**Cell division protein FtsX (BP3833), Bordetella pertussis [Q7VST9]**

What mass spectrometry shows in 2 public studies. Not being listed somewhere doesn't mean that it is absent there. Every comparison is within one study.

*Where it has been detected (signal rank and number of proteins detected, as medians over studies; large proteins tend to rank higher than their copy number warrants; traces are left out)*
* cultured cells | #520 of 2300 (1 study)

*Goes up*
* Bordetella pertussis Tohama I cultured in Steiner-Scholte medium; iron-depleted vs iron-replete medium, hfq mutant: 9.2× (n=4)

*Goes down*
* Bordetella pertussis Tohama I cells grown in Stainer-Scholte medium; RisR (BP3222) deletion vs wild type, both under virulent non-modulating conditions: 2.2× (n=5)